**Peroxisomal n1-acetyl-spermine/spermidine oxidase (APZ42_022617) in Daphnia magna [A0A0P5FRA7]**

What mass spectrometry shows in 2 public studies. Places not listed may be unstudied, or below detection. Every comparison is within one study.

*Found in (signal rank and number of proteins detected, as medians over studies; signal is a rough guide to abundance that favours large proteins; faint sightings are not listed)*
whole body — #560 of 4400 (1 study)
gut — #780 of 5000 (1 study)
whole organism — #880 of 2300 (1 study)